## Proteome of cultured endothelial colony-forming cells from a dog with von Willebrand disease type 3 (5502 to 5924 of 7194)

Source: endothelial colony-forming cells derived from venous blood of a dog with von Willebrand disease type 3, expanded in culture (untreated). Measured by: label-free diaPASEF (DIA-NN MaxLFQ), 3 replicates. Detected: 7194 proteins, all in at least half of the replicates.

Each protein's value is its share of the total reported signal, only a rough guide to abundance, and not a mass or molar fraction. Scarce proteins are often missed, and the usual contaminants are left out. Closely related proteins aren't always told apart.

| Symbol | Description | Share (ppm) |
| --- | --- | --- |
| C3H15orf40 | Homer scaffold protein 2 | 13 |
| LSP1 | Lymphocyte specific protein 1 | 13 |
| CORO1A | Coronin | 13 |
| A0A8C0NSX4 | Polypeptide N-acetylgalactosaminyltransferase | 13 |
| TBC1D2B | TBC1 domain family member 2B | 13 |
| A0A8C0Q563 | Serine/threonine-protein phosphatase CPPED1 | 13 |
| TEAD1 | TEA domain transcription factor 1 | 13 |
| UXT | Protein UXT | 13 |
| C12orf43 | Protein CUSTOS | 13 |
| GLE1 | mRNA export factor GLE1 | 13 |
| GTF3C3 | Ral transcription factor IIIC subunit 3 | 13 |
| SURF2 | Surfeit 2 | 13 |
| COP1 | E3 ubiquitin-protein ligase COP1 | 13 |
| LOC119867648 | rRNA-processing protein FCF1 homolog | 13 |
| N6AMT1 | Methyltransferase HEMK2 | 13 |
| CHUK | Inhibitor of nuclear factor kappa-B kinase subunit alpha | 13 |
| STARD7 | StAR-related lipid transfer protein 7, mitochondrial | 13 |
| MSRB2 | Peptide-methionine (R)-S-oxide reductase | 13 |
| TYK2 | Tyrosine-protein kinase | 13 |
| GOLIM4 | Golgi integral membrane protein 4 | 13 |
| A0A8C0PI27 | D-2-hydroxyglutarate dehydrogenase, mitochondrial | 13 |
| AP4M1 | AP-4 complex subunit mu-1 | 13 |
| EEF2KMT | Eukaryotic elongation factor 2 lysine methyltransferase | 13 |
| DUSP6 | Dual specificity protein phosphatase | 13 |
| TDRD7 | Tudor domain-containing protein 7 | 13 |
| MRPL4 | Large ribosomal subunit protein uL4m | 13 |
| MAD2L1BP | MAD2L1 binding protein | 13 |
| FBXL18 | F-box and leucine rich repeat protein 18 | 13 |
| ITPR1 | Inositol 1,4,5-trisphosphate receptor | 13 |
| RCOR1 | REST corepressor 1 | 13 |
| TRIM17 | E3 ubiquitin-protein ligase TRIM11 | 13 |
| GTPBP8 | GTP-binding protein 8 | 13 |
| PDGFRA | Platelet-derived growth factor receptor alpha | 13 |
| KATNAL1 | Multifunctional fusion protein | 13 |
| USP40 | Ubiquitin carboxyl-terminal hydrolase 40 | 13 |
| A0A8C0TEG9 | Death domain-associated protein 6 | 13 |
| NF2 | Merlin | 13 |
| SIGIRR | Single Ig IL-1-related receptor | 13 |
| WDR4 | WD repeat domain 4 | 13 |
| TAF10 | Transcription initiation factor TFIID subunit 10 | 13 |
| USHBP1 | USH1 protein network component harmonin binding protein 1 | 13 |
| NAV1 | Neuron navigator 1 | 13 |
| XRCC4 | DNA repair protein XRCC4 | 13 |
| HELLS | Proliferation-associated SNF2-like protein | 13 |
| HCFC2 | Host cell factor 2 | 13 |
| INTS12 | Integrator complex subunit 12 | 13 |
| NAA38 | N-alpha-acetyltransferase 38, NatC auxiliary subunit | 13 |
| PRIM1 | DNA primase | 13 |
| LDLRAP1 | Low density lipoprotein receptor adapter protein 1 | 13 |
| IRF9 | E3 ubiquitin-protein ligase RNF31 | 13 |
| MSRA | Mitochondrial peptide methionine sulfoxide reductase | 13 |
| NFATC1 | Nuclear factor of activated T-cells, cytoplasmic 1 | 13 |
| STAT5A | Signal transducer and activator of transcription | 13 |
| GPALPP1 | GPALPP motifs-containing protein 1 | 13 |
| TMEM222 | Transmembrane protein 222 | 13 |
| RBM15B | Putative RNA-binding protein 15B | 13 |
| TRAPPC2 | Trafficking protein particle complex subunit 2 | 13 |
| MUL1 | Mitochondrial ubiquitin ligase activator of NFKB 1 | 13 |
| SOX18 | SRY-box transcription factor 18 | 13 |
| C18H7orf25 | CG025 protein | 13 |
| A0A8C0MWV4 | F-box only protein 11 | 13 |
| UBALD1 | UBA like domain containing 1 | 13 |
| COQ3 | Ubiquinone biosynthesis O-methyltransferase, mitochondrial | 13 |
| WDR41 | WD repeat-containing protein 41 | 13 |
| PHF2 | Lysine-specific demethylase PHF2 | 13 |
| CARD19 | Caspase recruitment domain-containing protein 19 | 13 |
| GTF2E2 | Transcription initiation factor IIE subunit beta | 13 |
| THAP11 | THAP domain-containing protein 11 | 13 |
| LZTS2 | Leucine zipper putative tumor suppressor 2 | 13 |
| TXNRD2 | thioredoxin-disulfide reductase (NADPH) | 13 |
| POLR3E | RNA polymerase III subunit E | 13 |
| INTS8 | Integrator complex subunit 8 | 13 |
| TMEM87B | Transmembrane protein 87B | 13 |
| MAX | Protein max | 13 |
| OBI1 | ORC ubiquitin ligase 1 | 13 |
| ESF1 | ESF1 nucleolar pre-rRNA processing protein homolog | 13 |
| ZNF644 | Zinc finger protein 644 | 13 |
| CALCOCO1 | Calcium-binding and coiled-coil domain-containing protein 1 | 13 |
| RASAL2 | RAS protein activator like 2 | 13 |
| PIK3IP1 | Kringle domain-containing protein | 13 |
| DCK | Deoxycytidine kinase | 13 |
| MED21 | Mediator of RNA polymerase II transcription subunit 21 | 13 |
| CTDSP1 | protein-serine/threonine phosphatase | 13 |
| DVL2 | Dishevelled segment polarity protein 2 | 13 |
| HOXD10 | Homeobox protein Hox-D10 | 13 |
| ATP8B1 | Phospholipid-transporting ATPase | 13 |
| FBRS | Proline rich 14 | 13 |
| WWC2 | WW and C2 domain containing 2 | 13 |
| OMA1 | Metalloendopeptidase OMA1, mitochondrial | 13 |
| PGPEP1 | Pyroglutamyl-peptidase I | 13 |
| POLR2K | DNA-directed RNA polymerases I, II, and III subunit RPABC4 | 13 |
| KLHL11 | Kelch-like protein 11 | 13 |
| PCF11 | Pre-mRNA cleavage complex 2 protein Pcf11 | 13 |
| SETD2 | Histone-lysine N-methyltransferase SETD2 | 13 |
| CAMKK2 | calcium/calmodulin-dependent protein kinase | 13 |
| TAF1 | Transcription initiation factor TFIID subunit | 13 |
| TMEM245 | Transmembrane protein 245 | 13 |
| A0A8C0MBC4 | Serine/threonine-protein kinase N3 | 13 |
| ENOSF1 | Mitochondrial enolase superfamily member 1 | 13 |
| MED9 | Mediator of RNA polymerase II transcription subunit 9 | 13 |
| ZFYVE19 | Abscission/NoCut checkpoint regulator | 13 |
| PPP2R2D | Serine/threonine-protein phosphatase 2A 55 kDa regulatory subunit B | 13 |
| NFAT5 | Nuclear factor of activated T-cells 5 | 13 |
| CDKN1B | Cyclin-dependent kinase inhibitor 1B | 13 |
| STARD3NL | STARD3 N-terminal like | 13 |
| CACUL1 | CDK2-associated and cullin domain-containing protein 1 | 13 |
| TMCC1 | Transmembrane and coiled-coil domain family 1 | 13 |
| MOCS3 | Adenylyltransferase and sulfurtransferase MOCS3 | 13 |
| ACYP2 | Acylphosphatase | 12 |
| IFIH1 | RNA helicase | 12 |
| FHIP1B | FHF complex subunit HOOK-interacting protein 1B | 12 |
| CCDC92 | Coiled-coil domain containing 92 | 12 |
| SORBS3 | Vinexin | 12 |
| RUSC1 | RUN and SH3 domain containing 1 | 12 |
| GALNT6 | Polypeptide N-acetylgalactosaminyltransferase | 12 |
| NUDT8 | Nudix hydrolase 8 | 12 |
| SOX13 | SRY-box transcription factor 13 | 12 |
| PIAS1 | Protein inhibitor of activated STAT 1 | 12 |
| PMM1 | Phosphomannomutase | 12 |
| PEX16 | Peroxisomal membrane protein PEX16 | 12 |
| MRPS12 | Small ribosomal subunit protein uS12m | 12 |
| TDG | G/T mismatch-specific thymine DNA glycosylase | 12 |
| IAH1 | Isoamyl acetate-hydrolyzing esterase 1 homolog | 12 |
| FBXO45 | F-box/SPRY domain-containing protein 1 | 12 |
| AFG2B | ATPase family gene 2 protein homolog B | 12 |
| ST3GAL2 | CMP-N-acetylneuraminate-beta-galactosamide-alpha-2,3-sialyltransferase 2 | 12 |
| COQ8B | Coenzyme Q8B | 12 |
| RNGTT | mRNA-capping enzyme | 12 |
| LOC119878974 | U3 small nucleolar RNA-associated protein 25 homolog | 12 |
| KDM5B | Lysine-specific demethylase 5B | 12 |
| GALM | Aldose 1-epimerase | 12 |
| ERBIN | Erbin | 12 |
| POT1 | Protection of telomeres protein 1 | 12 |
| DCTPP1 | dCTP pyrophosphatase 1 | 12 |
| GPR108 | G protein-coupled receptor 108 | 12 |
| SAMHD1 | Deoxynucleoside triphosphate triphosphohydrolase SAMHD1 | 12 |
| L2HGDH | L-2-hydroxyglutarate dehydrogenase, mitochondrial | 12 |
| TTI2 | TELO2 interacting protein 2 | 12 |
| SS18 | SS18 subunit of BAF chromatin remodeling complex | 12 |
| LYST | Lysosomal-trafficking regulator | 12 |
| PRDM10 | PR domain zinc finger protein 10 | 12 |
| SSH1 | Protein phosphatase Slingshot homolog 1 | 12 |
| GPAT4 | Glycerol-3-phosphate acyltransferase 4 | 12 |
| DGAT1 | O-acyltransferase | 12 |
| RAB31 | RAB31, member RAS onco family | 12 |
| TWSG1 | Twisted gastrulation BMP signaling modulator 1 | 12 |
| NDUFV3 | NADH dehydrogenase [ubiquinone] flavoprotein 3, mitochondrial | 12 |
| PIGG | Phosphatidylinositol glycan anchor biosynthesis class G | 12 |
| TENT4B | Terminal nucleotidyltransferase 4B | 12 |
| BMPR2 | Bone morphogenetic protein receptor type-2 | 12 |
| EBF3 | Transcription factor COE3 | 12 |
| MED25 | Mediator of RNA polymerase II transcription subunit 25 | 12 |
| RMC1 | Regulator of MON1-CCZ1 | 12 |
| SHKBP1 | SH3KBP1-binding protein 1 | 12 |
| CDC27 | Cell division cycle protein 27 homolog | 12 |
| LOC119876004 | Urokinase plasminogen activator surface receptor | 12 |
| B4GAT1 | Beta-1,4-glucuronyltransferase 1 | 12 |
| POLD3 | DNA polymerase delta subunit 3 | 12 |
| HIGD2A | HIG1 hypoxia inducible domain family member 2A | 12 |
| EPHX1 | Epoxide hydrolase | 12 |
| TBC1D7 | TBC1 domain family member 7 | 12 |
| GM2A | MD-2-related lipid-recognition domain-containing protein | 12 |
| SNIP1 | Smad nuclear interacting protein 1 | 12 |
| FAT4 | Protocadherin Fat 4 | 12 |
| ADAMTS12 | ADAM metallopeptidase with thrombospondin type 1 motif 12 | 12 |
| SPNS2 | SPNS lysolipid transporter 3, sphingosine-1-phosphate (putative) | 12 |
| UNC119 | Protein unc-119 homolog A | 12 |
| PIP5K1C | Phosphatidylinositol-4-phosphate 5-kinase type 1 gamma | 12 |
| MTX3 | Metaxin | 12 |
| DENND1A | DENN domain containing 1A | 12 |
| PHLDA3 | Pleckstrin homology like domain family A member 3 | 12 |
| AKAP17A | A-kinase anchoring protein 17A | 12 |
| KIDINS220 | Kinase D-interacting substrate of 220 kDa | 12 |
| GPATCH11 | G patch domain-containing protein 11 | 12 |
| CLK2 | dual-specificity kinase | 12 |
| SDHAF2 | Succinate dehydrogenase assembly factor 2, mitochondrial | 12 |
| PITHD1 | PITH domain-containing protein 1 | 12 |
| VGLL4 | Vestigial like family member 4 | 12 |
| THG1L | tRNA(His) guanylyltransferase | 12 |
| TMUB1 | Transmembrane and ubiquitin-like domain-containing protein 1 | 12 |
| GPRIN1 | G protein regulated inducer of neurite outgrowth 1 | 12 |
| FGD1 | FYVE, RhoGEF and PH domain-containing protein 1 | 12 |
| SGSM2 | Serine racemase | 12 |
| POLR3C | DNA-directed RNA polymerase III subunit RPC3 | 12 |
| USP13 | Ubiquitin carboxyl-terminal hydrolase | 12 |
| ARHGEF11 | Rho guanine nucleotide exchange factor 11 | 12 |
| RC3H2 | RING-type E3 ubiquitin transferase | 12 |
| SLC38A7 | Sodium-coupled neutral amino acid transporter 7 | 12 |
| PDK2 | Protein-serine/threonine kinase | 12 |
| CEP68 | Centrosomal protein of 68 kDa | 12 |
| LGALS9 | Galectin | 12 |
| IGSF3 | Immunoglobulin superfamily member 3 | 12 |
| BNIP3L | BCL2 interacting protein 3 like | 12 |
| NR2C2AP | Nuclear receptor 2C2-associated protein | 12 |
| RMDN2 | Regulator of microtubule dynamics protein 2 | 12 |
| VCPKMT | Protein N-lysine methyltransferase METTL21D | 12 |
| CUEDC2 | CUE domain containing 2 | 12 |
| MORC2 | MORC family CW-type zinc finger 2 | 12 |
| KDELR2 | ER lumen protein-retaining receptor | 12 |
| SNX18 | Sorting nexin | 12 |
| MED28 | Mediator of RNA polymerase II transcription subunit 28 | 12 |
| LOC102157002 | Protein tyrosine phosphatase 4A1 | 12 |
| PDPK1 | 3-phosphoinositide-dependent protein kinase 1 | 12 |
| PIGO | GPI ethanolamine phosphate transferase 3, catalytic subunit | 12 |
| FAM20B | FAM20B glycosaminoglycan xylosylkinase | 12 |
| CCNH | Cyclin-H | 12 |
| RCOR3 | REST corepressor 3 | 12 |
| RNASEH2A | Ribonuclease | 12 |
| TTC38 | Tetratricopeptide repeat protein 38 | 12 |
| TDP1 | Tyrosyl-DNA phosphodiesterase 1 | 12 |
| UBE2J2 | Ubiquitin conjugating enzyme E2 J2 | 12 |
| INTS15 | Integrator complex subunit 15 | 12 |
| STX10 | Syntaxin 10 | 12 |
| RNF41 | E3 ubiquitin-protein ligase NRDP1 | 12 |
| PLOD2 | Procollagen-lysine,2-oxoglutarate 5-dioxygenase 2 | 12 |
| SWSAP1 | SWIM-type zinc finger 7 associated protein 1 | 12 |
| EEF1AKMT2 | EEF1A lysine methyltransferase 2 | 12 |
| PAOX | Peroxisomal N(1)-acetyl-spermine/spermidine oxidase | 12 |
| NUDT2 | Bis(5'-nucleosyl)-tetraphosphatase [asymmetrical] | 12 |
| EFR3B | EFR3 homolog B | 12 |
| LOC477273 | WW-binding domain-containing protein | 12 |
| NHEJ1 | Non-homologous end-joining factor 1 | 12 |
| C10H2orf49 | Ashwin | 12 |
| WIPF1 | WAS/WASL interacting protein family member 1 | 12 |
| MTURN | Maturin | 12 |
| CXXC1 | CXXC-type zinc finger protein 1 | 12 |
| GBP1 | Guanylate binding protein 1 | 12 |
| CTU2 | Cytoplasmic tRNA 2-thiolation protein 2 | 12 |
| CSNK1E | non-specific serine/threonine protein kinase | 12 |
| MVB12B | Multivesicular body subunit 12B | 12 |
| ISG20L2 | Interferon stimulated exonuclease 20 like 2 | 12 |
| BPGM | Phosphoglycerate mutase | 12 |
| RPAP2 | RNA polymerase II subunit B1 CTD phosphatase RPAP2 homolog | 12 |
| ARMH3 | Armadillo like helical domain containing 3 | 12 |
| NAGPA | N-acetylglucosamine-1-phosphodiester alpha-N-acetylglucosaminidase | 12 |
| TRIP6 | Thyroid hormone receptor interactor 6 | 12 |
| KPTN | Kaptin, actin binding protein | 12 |
| CHD1 | Chromodomain helicase DNA binding protein 1 | 12 |
| TMEM68 | Transmembrane protein 68 | 12 |
| LOC102153215 | Fatty acid hydroxylase domain-containing protein | 12 |
| RHOG2 | Rho-related GTP-binding protein RhoG | 12 |
| CD99L2 | CD99 antigen-like protein 2 | 12 |
| SBNO1 | Protein strawberry notch homolog 1 | 12 |
| NCDN | Neurochondrin | 12 |
| ZNF511 | Zinc finger protein 511 | 12 |
| LRCH4 | Leucine-rich repeat and calponin homology domain-containing protein 4 | 12 |
| LOC479600 | Calsyntenin-1 | 12 |
| KCTD5 | Potassium channel tetramerization domain containing 5 | 12 |
| SNX33 | Sorting nexin | 12 |
| ORMDL3 | ORM1-like protein | 12 |
| CBR4 | 3-oxoacyl-[acyl-carrier-protein] reductase | 12 |
| ESS2 | Ess-2 splicing factor homolog | 12 |
| CDK2 | Cyclin-dependent kinase 2 | 12 |
| RELN | Reelin | 12 |
| SUDS3 | SDS3 homolog, SIN3A corepressor complex component | 12 |
| DTX3L | E3 ubiquitin-protein ligase | 12 |
| CKS2 | Cyclin-dependent kinases regulatory subunit | 12 |
| PAFAH2 | Platelet-activating factor acetylhydrolase | 12 |
| A0A8C0MSE3 | Filamin A interacting protein 1 | 12 |
| SMG7 | Nonsense-mediated mRNA decay factor | 12 |
| KYAT3 | Kynurenine--oxoglutarate transaminase 3 | 11 |
| C1orf122 | Chromosome 1 open reading frame 122 | 11 |
| SCO2 | Synthesis of cytochrome C oxidase 2 | 11 |
| CBLL1 | E3 ubiquitin-protein ligase Hakai | 11 |
| RELCH | RAB11-binding protein RELCH | 11 |
| IMP4 | IMP U3 small nucleolar ribonucleoprotein 4 | 11 |
| BLTP3A | Bridge-like lipid transfer protein family member 3A | 11 |
| PAN2 | PAN2-PAN3 deadenylation complex catalytic subunit PAN2 | 11 |
| IDS | Iduronate 2-sulfatase | 11 |
| MTMR3 | phosphatidylinositol-3,5-bisphosphate 3-phosphatase | 11 |
| CHD8 | Chromodomain-helicase-DNA-binding protein 8 | 11 |
| INO80 | Chromatin-remodeling ATPase INO80 | 11 |
| SLC38A9 | Neutral amino acid transporter 9 | 11 |
| SDE2 | Replication stress response regulator SDE2 | 11 |
| LOC100855552 | Creatine kinase B-type | 11 |
| STK17B | Serine/threonine-protein kinase 17B | 11 |
| PRKCD | Protein kinase C delta type | 11 |
| TTI1 | TELO2-interacting protein 1 homolog | 11 |
| SUFU | Suppressor of fused homolog | 11 |
| ERO1B | Endoplasmic reticulum oxidoreductase 1 beta | 11 |
| XYLT2 | Xylosyltransferase 2 | 11 |
| CCDC28A | Coiled-coil domain containing 28A | 11 |
| WRAP53 | Telomerase Cajal body protein 1 | 11 |
| SLX9 | SLX9 ribosome biosis factor | 11 |
| HLTF | Helicase-like transcription factor | 11 |
| MORC3 | MORC family CW-type zinc finger 3 | 11 |
| ABT1 | Activator of basal transcription 1 | 11 |
| ODF2 | Outer dense fiber protein 2 | 11 |
| ANAPC10 | Anaphase-promoting complex subunit 10 | 11 |
| SIKE1 | Suppressor of IKBKE 1 | 11 |
| CRLF3 | Cytokine receptor-like factor 3 | 11 |
| OSMR | Oncostatin-M-specific receptor subunit beta | 11 |
| NCF1 | RCC1-like G exchanging factor-like protein | 11 |
| B3GALT6 | Hexosyltransferase | 11 |
| RBCK1 | RanBP-type and C3HC4-type zinc finger-containing protein 1 | 11 |
| CD36 | Platelet glycoprotein 4 | 11 |
| PPP3CB | Serine/threonine-protein phosphatase | 11 |
| ZFAND6 | AN1-type zinc finger protein 6 | 11 |
| PTGS1 | Prostaglandin G/H synthase 1 | 11 |
| PRXL2C | Peroxiredoxin like 2C | 11 |
| HVCN1 | Voltage-gated hydrogen channel 1 | 11 |
| AMZ2 | Archaemetzincin-2 | 11 |
| ADCY4 | adenylate cyclase | 11 |
| GTF2H5 | General transcription and DNA repair factor IIH subunit TFB5 | 11 |
| SAMD4B | Sterile alpha motif domain containing 4B | 11 |
| PPP1R16B | Protein phosphatase 1 regulatory inhibitor subunit 16B | 11 |
| LRRC41 | Leucine-rich repeat-containing protein 41 | 11 |
| TRIQK | Triple QxxK/R motif-containing protein | 11 |
| RSRC1 | Arginine and serine rich coiled-coil 1 | 11 |
| SPRYD4 | SPRY domain-containing protein 4 | 11 |
| ATG2A | Autophagy related 2A | 11 |
| TCF12 | Transcription factor 12 | 11 |
| PKP4 | Plakophilin 4 | 11 |
| FLVCR1 | FLVCR choline and heme transporter 1 | 11 |
| CYB5R4 | Cytochrome b5 reductase 4 | 11 |
| SMARCAL1 | SWI/SNF-related matrix-associated actin-dependent regulator of chromatin subfamily A-like protein 1 | 11 |
| MOB3A | MOB kinase activator 3A | 11 |
| LOC100685713 | SURP and G-patch domain containing 2 | 11 |
| NADK | NAD kinase | 11 |
| RAB27B | small monomeric GTPase | 11 |
| MFSD5 | Molybdate-anion transporter | 11 |
| UIMC1 | BRCA1-A complex subunit RAP80 | 11 |
| A0A8C0M5F7 | Rho GTPase activating protein 23 | 11 |
| GCHFR | GTP cyclohydrolase 1 feedback regulatory protein | 11 |
| ORC5 | Origin recognition complex subunit 5 | 11 |
| TLE1 | TLE family member 1, transcriptional corepressor | 11 |
| TAPBPL | Tapasin-related protein | 11 |
| GAB1 | GRB2 associated binding protein 1 | 11 |
| GNPTG | N-acetylglucosamine-1-phosphotransferase subunit gamma | 11 |
| MLLT1 | MLLT1 super elongation complex subunit | 11 |
| RFT1 | Protein RFT1 homolog | 11 |
| IFT25 | Intraflagellar transport protein 25 homolog | 11 |
| CCDC88B | Ribosomal protein S6 kinase | 11 |
| SELE | E-selectin | 11 |
| RUFY2 | RUN and FYVE domain containing 2 | 11 |
| SLC33A1 | Acetyl-coenzyme A transporter 1 | 11 |
| NKTR | peptidylprolyl isomerase | 11 |
| APH1A | Gamma-secretase subunit APH-1 | 11 |
| NKAP | NFKB activating protein | 11 |
| GRPEL2 | GrpE like 2, mitochondrial | 11 |
| TRMT61A | tRNA (adenine(58)-N(1))-methyltransferase catalytic subunit TRMT61A | 11 |
| ZGPAT | Zinc finger CCCH-type with G patch domain-containing protein | 11 |
| SMCR8 | SMCR8-C9orf72 complex subunit | 11 |
| ZNF462 | Zinc finger protein 462 | 11 |
| AFF4 | ALF transcription elongation factor 4 | 11 |
| SNUPN | Snurportin-1 | 11 |
| DHCR24 | Delta(24)-sterol reductase | 11 |
| USP3 | Ubiquitin carboxyl-terminal hydrolase | 11 |
| SERINC3 | Serine incorporator 3 | 11 |
| TMPPE | Transmembrane protein with metallophosphoesterase domain | 11 |
| KLHL22 | Kelch-like protein 22 | 11 |
| SMIM26 | Small integral membrane protein 26 | 11 |
| TMT1A | Thiol methyltransferase 1A | 11 |
| POLE4 | DNA polymerase epsilon subunit 4 | 11 |
| TMEM59 | Transmembrane protein 59 | 11 |
| SERF1A | Small EDRK-rich factor 1A | 11 |
| AAR2 | Protein AAR2 homolog | 11 |
| ARG1 | Arginase | 11 |
| TUBGCP6 | Gamma-tubulin complex component 6 | 11 |
| G6PC3 | Glucose-6-phosphatase | 11 |
| ZNHIT6 | Zinc finger HIT-type containing 6 | 11 |
| LOC100856361 | Inhibitor of growth family member 4 | 11 |
| CNTF | E3 ubiquitin-protein ligase ZFP91 | 11 |
| MRTFA | Myocardin related transcription factor A | 11 |
| A0A8C0SUF5 | Transmembrane protein 47 | 11 |
| IFTAP | Intraflagellar transport associated protein | 11 |
| ELP5 | Elongator complex protein 5 | 11 |
| MPHOSPH6 | M-phase phosphoprotein 6 | 11 |
| A0A8C0NY86 | R3H domain-containing protein | 11 |
| NCOA2 | Nuclear receptor coactivator | 11 |
| SPIN1 | Spindlin 1 | 11 |
| UNC93B1 | Protein unc-93 homolog B1 | 11 |
| ELF1 | E74 like ETS transcription factor 1 | 11 |
| UTP23 | rRNA-processing protein UTP23 homolog | 11 |
| TRAF6 | TNF receptor-associated factor | 11 |
| TUBA4A | Tubulin alpha chain | 11 |
| MLH1 | DNA mismatch repair protein MLH1 | 11 |
| LOC119878758 | STAGA complex 65 subunit gamma | 11 |
| C19H4orf33 | Chromosome 4 open reading frame 33 | 11 |
| CDK5RAP2 | CDK5 regulatory subunit-associated protein 2 | 11 |
| ARRDC1 | Arrestin domain-containing protein 1 | 11 |
| CD86 | T-lymphocyte activation antigen CD86 | 11 |
| USF1 | Upstream stimulatory factor 1 | 11 |
| CANT1 | Galectin-3-binding protein | 11 |
| SMC6 | Structural maintenance of chromosomes protein 6 | 11 |
| ZBTB20 | Zinc finger and BTB domain-containing protein 20 | 11 |
| AGTRAP | Angiotensin II receptor associated protein | 11 |
| MRPL48 | Large ribosomal subunit protein mL48 | 11 |
| TBC1D8B | TBC1 domain family member 8B | 11 |
| A0A8C0Q557 | Metabolism of cobalamin associated A | 11 |
| PRKD3 | Serine/threonine-protein kinase | 11 |
| SMG9 | Nonsense-mediated mRNA decay factor SMG9 | 11 |
| CDAN1 | Codanin 1 | 11 |
| PROSER2 | Proline and serine rich 2 | 11 |
| PIAS3 | E3 ubiquitin-protein ligase RNF115 | 11 |
| ZFYVE9 | Zinc finger FYVE domain-containing protein | 11 |
| PTPRS | Receptor-type tyrosine-protein phosphatase S | 11 |
| GNB1L | G protein subunit beta 1 like | 11 |
| TMEM51 | Transmembrane protein 51 | 11 |
| PLXNA1 | Plexin-A1 | 11 |
| ERCC3 | General transcription and DNA repair factor IIH helicase/translocase subunit XPB | 11 |
| RIC1 | Guanine nucleotide exchange factor subunit RIC1 | 11 |
| DERL2 | Derlin | 11 |
| CFAP410 | Cilia- and flagella-associated protein 410 | 11 |
| CARD10 | Caspase recruitment domain-containing protein 10 | 11 |
| IGFBP4 | Insulin-like growth factor-binding protein 4 | 11 |
| CADM1 | Cell adhesion molecule 1 | 11 |
| PTPRF | Receptor-type tyrosine-protein phosphatase F | 11 |
| LOC119873296 | Phosphatidylcholine transfer protein | 11 |
| NTAQ1 | Protein N-terminal glutamine amidohydrolase | 10 |
| TMEM168 | Transmembrane protein 168 | 10 |
| EXD2 | Exonuclease 3'-5' domain-containing protein 2 | 10 |
| LIFR | LIF receptor subunit alpha | 10 |
| GNG7 | Guanine nucleotide-binding protein subunit gamma | 10 |
| PLA2G5 | Phospholipase A2 | 10 |
| FRY | FRY microtubule binding protein | 10 |
| C4H5orf22 | Chromosome 5 open reading frame 22 | 10 |
| A0A8C0NFL3 | DCN1-like protein | 10 |
| PTDSS1 | Phosphatidylserine synthase | 10 |
| TRPV2 | Transient receptor potential cation channel subfamily V member 2 | 10 |
| NUDT16L1 | Tudor-interacting repair regulator protein | 10 |
| ATP13A3 | Polyamine-transporting ATPase 13A3 | 10 |
| GPN2 | GPN-loop GTPase 2 | 10 |